**gdh (NADP-specific glutamate dehydrogenase), Neurospora crassa**

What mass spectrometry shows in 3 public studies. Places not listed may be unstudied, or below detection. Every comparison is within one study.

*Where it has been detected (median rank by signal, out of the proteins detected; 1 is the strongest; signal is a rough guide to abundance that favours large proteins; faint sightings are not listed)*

- mycelium | #12 of 3600 (1 study)
- cultured cells | #52 of 3200 (2 studies, 10 to 93)
- conidia | #300 of 3600 (1 study)